== Ighv5-4, Immunoglobulin heavy variable 5-4, Mus musculus ==

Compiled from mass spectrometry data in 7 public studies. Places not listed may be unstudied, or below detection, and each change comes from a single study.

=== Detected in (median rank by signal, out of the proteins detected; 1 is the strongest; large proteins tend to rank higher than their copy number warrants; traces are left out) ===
- blood plasma	no. 270 of 960 (3 studies, 240 to 690)
- thoracic aorta	no. 2900 of 7900 (1 study)
- bloodstream-form parasites (Trypanosoma brucei brucei with Mus musculus)	no. 3000 of 5300 (1 study)
- colon	no. 3800 of 7500 (1 study)

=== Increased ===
- blood plasma of C57BL/6 (Black) mice; 12 days after Trypanosoma brucei brucei infection vs before infection, in control Black mice: 4.5x (n=3)
- blood plasma of haptoglobin-knockout mice; 12 days after Trypanosoma brucei brucei infection vs before infection, in haptoglobin-knockout mice: 13x (n=3)
- spleen of C57BL/6J mice; 4 weeks vs 1 week of age: 3.6x (n=10)

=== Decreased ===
- blood plasma of male C57BL/6J mice; high-fat diet vs chow diet, both without exercise: 2.3x (n=11)
- blood plasma of C57BL/6 (Black) mice; 5 days after Trypanosoma brucei brucei infection vs before infection, in control Black mice: 4.9x (n=4)